CD36 – Glycoprotein IIIb in Gallus gallus [F1NER9]

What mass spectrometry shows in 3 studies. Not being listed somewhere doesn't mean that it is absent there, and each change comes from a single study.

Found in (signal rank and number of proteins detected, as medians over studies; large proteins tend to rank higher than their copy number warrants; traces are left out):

  liver — rank 860 of 5300 (1 study)

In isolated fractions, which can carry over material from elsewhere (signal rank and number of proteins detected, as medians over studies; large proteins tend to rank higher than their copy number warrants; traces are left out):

  pectoralis major muscle, sarcoplasmic reticulum — rank 460 of 1700 (1 study)

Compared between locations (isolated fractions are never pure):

  Gallus gallus embryo cells; migrasomes (collagen) vs cell body: 3.2× higher (n=3)